Trypanosoma cruzi TCDM_04625 Calpain cysteine peptidase [V5BQ28]

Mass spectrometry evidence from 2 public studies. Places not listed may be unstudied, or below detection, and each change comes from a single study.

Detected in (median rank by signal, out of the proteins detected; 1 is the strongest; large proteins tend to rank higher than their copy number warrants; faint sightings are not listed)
- cultured cells	#1600 of 3400 (2 studies, 1200 to 2100)
- cultured cells (Trypanosoma cruzi with Rattus norvegicus)	#2200 of 3100 (1 study)

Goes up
- metacyclic trypomastigotes vs epimastigotes — Trypanosoma cruzi Sylvio X10 metacyclic trypomastigotes purified from culture vs Trypanosoma cruzi Sylvio X10 epimastigotes from axenic culture — 3.1-fold (n=4)
- cell-derived trypomastigotes vs epimastigotes — Trypanosoma cruzi Sylvio X10 cell culture-derived trypomastigotes from infected H9-C2 cardiomyocyte cultures vs Trypanosoma cruzi Sylvio X10 epimastigotes from axenic culture — 2.2-fold (n=4)